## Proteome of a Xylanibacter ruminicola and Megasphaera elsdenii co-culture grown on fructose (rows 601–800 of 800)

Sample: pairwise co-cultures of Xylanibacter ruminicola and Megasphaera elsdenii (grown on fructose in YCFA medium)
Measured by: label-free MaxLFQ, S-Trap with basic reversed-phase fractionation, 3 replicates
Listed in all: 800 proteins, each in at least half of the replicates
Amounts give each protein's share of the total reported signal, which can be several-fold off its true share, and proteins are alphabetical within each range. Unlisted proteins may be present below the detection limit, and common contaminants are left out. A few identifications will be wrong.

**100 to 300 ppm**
AVO73483.1, UDP-N-acetylmuramate dehydrogenase
AVO73487.1, metal-dependent hydrolase
AVO73622.1, ferredoxin
AVO73656.1, flavodoxin family protein
AVO73700.1, M20 family peptidase
AVO73766.1, ketoacyl-ACP synthase III
AVO73791.1, flavodoxin
AVO73824.1, type III pantothenate kinase
AVO73831.1, FAD-binding oxidoreductase
AVO73847.1, hypothetical protein C6362_02145
AVO73855.1, aldehyde oxidase
AVO73929.1, arylsulfatase
AVO73933.1, cupin domain-containing protein
AVO73982.1, glutamate synthase large subunit
AVO74150.1, hydrolase
AVO74158.1, acetolactate decarboxylase
AVO74161.1, DNA topoisomerase (ATP-hydrolyzing) subunit B
AVO74164.1, RNA-binding S4 domain-containing protein
AVO74179.1, PTS fructose transporter subunit IIC
AVO74196.1, CsoR family transcriptional regulator
AVO74198.1, sporulation protein
AVO74260.1, knotted carbamoyltransferase YgeW
AVO74261.1, YgeY family selenium metabolism-linked hydrolase
AVO74278.1, molybdenum cofactor biosynthesis protein
AVO74354.1, DUF871 domain-containing protein
AVO74393.1, 2-hydroxyacyl-CoA dehydratase
AVO74526.1, phosphoglucosamine mutase
AVO74574.1, regulatory protein RecX
AVO74595.1, homoserine kinase
AVO74599.1, redox-sensing transcriptional repressor Rex
AVO74651.1, hypothetical protein C6362_06760
AVO74747.1, hypothetical protein C6362_07295
AVO74787.1, UDP-N-acetylmuramoyl-L-alanine--D-glutamate ligase
AVO74831.1, UPF0365 family protein
AVO74840.1, UTP--glucose-1-phosphate uridylyltransferase
AVO74885.1, nickel-dependent lactate racemase
AVO74965.1, hypothetical protein C6362_08510
AVO75003.1, bifunctional ADP-dependent NAD(P)H-hydrate dehydratase/NAD(P)H-hydrate epimerase
AVO75023.1
AVO75025.1, glutamate 5-kinase
AVO75107.1, UDP-galactopyranose mutase
AVO75108.1, UTP--glucose-1-phosphate uridylyltransferase
AVO75123.1, cysteine desulfurase
AVO75133.1, hypothetical protein C6362_09410
AVO75224.1, uroporphyrinogen-III C-methyltransferase
AVO75267.1, PHP domain-containing protein
AVO75268.1, N-acetylmuramoyl-L-alanine amidase
AVO75307.1, adenosylmethionine decarboxylase
AVO75375.1, sulfite reductase subunit C
AVO75522.1, rod shape-determining protein MreC
AVO75542.1, tRNA (adenosine(37)-N6)-dimethylallyltransferase MiaA
AVO75591.1, molybdate ABC transporter substrate-binding protein
CCC73083.1, D-methionine-binding lipoprotein metQ
WP_014015669.1, D-sedoheptulose 7-phosphate isomerase
WP_014015799.1, NAD-dependent epimerase/dehydratase family protein
WP_014015813.1, aminotransferase class III-fold pyridoxal phosphate-dependent enzyme
WP_014016112.1, aldehyde dehydrogenase family protein
WP_014016540.1, extracellular solute-binding protein
WP_014017050.1, multidrug efflux RND transporter permease subunit

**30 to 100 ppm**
AVO73485.1, tRNA (uridine(34)/cytosine(34)/5-carboxymethylaminomethyluridine(34)-2'-O)-methyltransferase TrmL
AVO73511.1, 50S ribosomal protein L9
AVO73527.1, trpR protein
AVO73534.1, M18 family aminopeptidase
AVO73541.1, hypothetical protein C6362_00440
AVO73555.1, dihydrofolate reductase
AVO73592.1, 2-C-methyl-D-erythritol 2,4-cyclodiphosphate synthase
AVO73599.1, CRISPR system precrRNA processing endoribonuclease RAMP protein Cas6
AVO73603.1, type III-A CRISPR-associated protein Csm2
AVO73692.1, tRNA (adenosine(37)-N6)-threonylcarbamoyltransferase complex transferase subunit TsaD
AVO73695.1, bifunctional tRNA (adenosine(37)-N6)-threonylcarbamoyltransferase complex ATPase subunit type 1 TsaE/phosphotransferase
AVO73712.1, cytidine deaminase
AVO73713.1, 5'/3'-nucleotidase SurE
AVO73721.1, lactate dehydrogenase
AVO73724.1, HTH domain-containing protein
AVO73726.1, penicillin-binding protein 1A
AVO73732.1, efflux RND transporter periplasmic adaptor subunit
AVO73772.1, DUF3084 domain-containing protein
AVO73775.1, LPS export ABC transporter periplasmic protein LptC
AVO73792.1, FAD-binding oxidoreductase
AVO73803.1, hypothetical protein C6362_01910
AVO73810.1, tRNA pseudouridine(38-40) synthase TruA
AVO73812.1, energy-coupling factor transporter ATPase
AVO73813.1, energy-coupling factor transporter ATPase
AVO73828.1, phosphatase
AVO73834.1, ferredoxin
AVO73841.1, RnfABCDGE type electron transport complex subunit D
AVO73864.1, hydroxyethylthiazole kinase
AVO73878.1, peptidoglycan editing factor PgeF
AVO73887.1, amino acid ABC transporter substrate-binding protein
AVO73892.1, hypothetical protein C6362_02410
AVO73893.1, polysaccharide deacetylase family protein
AVO73910.1, bifunctional phosphoribosyl-AMP cyclohydrolase/phosphoribosyl-ATP diphosphatase HisIE
AVO73935.1, tryptophan synthase subunit alpha
AVO73936.1, tryptophan synthase subunit beta
AVO73993.1, ketol-acid reductoisomerase
AVO73995.1, dihydropteroate synthase
AVO74005.1, cysteine hydrolase
AVO74043.1, LysR family transcriptional regulator
AVO74054.1, HAD family phosphatase
AVO74058.1, hexokinase
AVO74066.1, thymidylate kinase
AVO74068.1, NUDIX hydrolase
AVO74109.1, aspartate ammonia-lyase
AVO74115.1, hydrogenase formation protein HypD
AVO74119.1, oxidoreductase
AVO74136.1, GNAT family N-acetyltransferase
AVO74141.1, recombination protein RecR
AVO74147.1, MarR family transcriptional regulator
AVO74165.1, DNA polymerase III subunit beta
AVO74224.1, DUF2088 domain-containing protein
AVO74235.1, guanine deaminase
AVO74275.1, molybdopterin-binding protein
AVO74312.1, radical SAM protein
AVO74326.1, NAD(P)/FAD-dependent oxidoreductase
AVO74345.1, LacI family transcriptional regulator
AVO74347.1, toxin-antitoxin system antitoxin subunit
AVO74352.1, NYN domain-containing protein
AVO74371.1, metal ABC transporter substrate-binding protein
AVO74373.1, ABC transporter substrate-binding protein
AVO74409.1, fructose-bisphosphatase class III
AVO74454.1, DUF3783 domain-containing protein
AVO74493.1, N-acetyl-gamma-glutamyl-phosphate reductase
AVO74498.1, ornithine decarboxylase
AVO74499.1, methylenetetrahydrofolate reductase
AVO74515.1, L-sorbose 1-phosphate reductase
AVO74524.1, hypothetical protein C6362_06005
AVO74525.1, hypothetical protein C6362_06010
AVO74541.1, adenosylcobalamin-dependent ribonucleoside-diphosphate reductase
AVO74542.1, 3-phosphoserine/phosphohydroxythreonine transaminase
AVO74580.1, (d)CMP kinase
AVO74589.1, nickel pincer cofactor biosynthesis protein LarB
AVO74594.1, homoserine dehydrogenase
AVO74603.1, 3-deoxy-7-phosphoheptulonate synthase
AVO74606.1, hypothetical protein C6362_06515
AVO74652.1, ATP-dependent helicase
AVO74659.1, DUF1653 domain-containing protein
AVO74669.1, formate dehydrogenase
AVO74681.1, hemerythrin
AVO74690.1, hypothetical protein C6362_06980
AVO74696.1, XRE family transcriptional regulator
AVO74746.1, hypothetical protein C6362_07290
AVO74758.1, signal peptidase I
AVO74765.1, GTP cyclohydrolase I FolE
AVO74783.1, 16S rRNA (cytosine(1402)-N(4))-methyltransferase RsmH
AVO74788.1, undecaprenyldiphospho-muramoylpentapeptide beta-N-acetylglucosaminyltransferase
AVO74808.1, endopeptidase La
AVO74809.1, YihA family ribosome biogenesis GTP-binding protein
AVO74835.1, asparaginase
AVO74867.1, tRNA guanosine(34) transglycosylase Tgt
AVO74879.1, metal ABC transporter substrate-binding protein
AVO74881.1, pyrroline-5-carboxylate reductase
AVO74891.1, alpha/beta hydrolase
AVO74900.1, tRNA threonylcarbamoyladenosine dehydratase
AVO74920.1, endonuclease MutS2
AVO74925.1, S-layer homology domain-containing protein
AVO74935.1, nicotinate phosphoribosyltransferase
AVO74987.1
AVO74999.1, thiamine phosphate synthase
AVO75002.1, holo-[acyl-carrier-protein] synthase
AVO75124.1, tRNA 2-thiouridine(34) synthase MnmA
AVO75128.1, hypothetical protein C6362_09385
AVO75142.1, hypothetical protein C6362_09455
AVO75174.1, XRE family transcriptional regulator
AVO75180.1, hypothetical protein C6362_09650
AVO75204.1, NAD-dependent DNA ligase LigA
AVO75225.1, hydroxymethylbilane synthase
AVO75266.1, NADP-specific glutamate dehydrogenase
AVO75281.1, polyphosphate kinase 1
AVO75302.1, glutamate racemase
AVO75314.1, type I-F CRISPR-associated endoribonuclease Cas6/Csy4
AVO75317.1, YicC family protein
AVO75332.1, bifunctional diaminohydroxyphosphoribosylaminopyrimidine deaminase/5-amino-6-(5-phosphoribosylamino)uracil reductase RibD
AVO75373.1, anaerobic sulfite reductase subunit AsrA
AVO75386.1, pyridoxamine 5-phosphate oxidase
AVO75390.1, ArsC family transcriptional regulator
AVO75483.1, septum formation inhibitor Maf
AVO75520.1, penicillin-binding protein 2
AVO75540.1, ribonuclease M5
AVO75569.1, GntR family transcriptional regulator
CCC72489.1, peptidyl-tRNA hydrolase
CCC73759.1, radical SAM domain protein
CCC74195.1, peptidase
CCC74417.1, hypothetical protein MELS_2200
WP_014015271.1, uracil-DNA glycosylase
WP_014015361.1, aminotransferase class I/II-fold pyridoxal phosphate-dependent enzyme
WP_014016309.1, aminotransferase class I/II-fold pyridoxal phosphate-dependent enzyme
WP_014016636.1, type II toxin-antitoxin system prevent-host-death family antitoxin

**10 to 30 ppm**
AVO73582.1, DNA polymerase I
AVO74334.1, hydrolase
AVO74536.1, bifunctional pyr operon transcriptional regulator/uracil phosphoribosyltransferase PyrR
AVO74559.1, hypothetical protein C6362_06230
AVO74634.1, aminopeptidase P family protein
AVO74671.1, signal recognition particle protein
AVO74775.1, 6-carboxytetrahydropterin synthase QueD
AVO74896.1, exonuclease SbcCD subunit D
AVO75342.1, nucleotide sugar dehydrogenase
AVO75382.1, hypothetical protein C6362_10735
WP_014016325.1, TRAM domain-containing protein
WP_014016622.1, carbon-nitrogen hydrolase family protein
WP_027895258.1, helix-turn-helix domain-containing protein